## tonB (Protein TonB), Pseudomonas aeruginosa [Q51368]

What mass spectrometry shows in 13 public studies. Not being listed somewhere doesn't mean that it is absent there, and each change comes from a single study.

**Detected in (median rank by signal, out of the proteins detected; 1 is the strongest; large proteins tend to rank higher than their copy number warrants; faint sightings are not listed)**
- cultured cells (Pseudomonas aeruginosa with Pseudomonas phage WCHPA-P1)  rank 1300 of 3400 (1 study)
- cultured cells  rank 1600 of 2800 (12 studies, middle half 1400 to 2000)
- intracellular in epithelial cells (Pseudomonas aeruginosa with Homo sapiens)  rank 2600 of 4200 (1 study)

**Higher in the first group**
- Pseudomonas aeruginosa clinical isolate LESB58 grown in cation-adjusted Mueller-Hinton broth; carbenicillin (4 h) vs untreated 4 h control: 3.8-fold (n=4)
- Pseudomonas aeruginosa cells grown in culture; Juk-expressing vs Juk-lacking cells, both infected with phiKZ for 5 min: 1.5-fold (n=3)
- Pseudomonas aeruginosa UCBPP-PA14 cells in MOPS minimal medium; nutrient-replete growth vs 48 h nitrogen starvation: 8.7-fold (n=4)